At5g01390 – J domain-containing protein in Arabidopsis thaliana [AT5G01390]

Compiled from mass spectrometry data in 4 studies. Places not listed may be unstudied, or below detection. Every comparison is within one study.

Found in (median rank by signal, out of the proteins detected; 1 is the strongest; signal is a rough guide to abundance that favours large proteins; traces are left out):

• seed; no. 2400 of 7800 (1 study)
• mature pollen; no. 1900 of 3700 (1 study)
• dry seed; no. 1700 of 2800 (1 study)

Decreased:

• nitrogen starvation vs control with nitrogen, in atg5 knockout [Arabidopsis thaliana plants]: 8× (n=4)
• nitrogen starvation vs control with nitrogen, in atg7 knockout [Arabidopsis thaliana plants]: 4.7× (n=4)
• nitrogen starvation vs control with nitrogen, in atg8 nine-gene mutant [Arabidopsis thaliana plants]: 3.1× (n=4)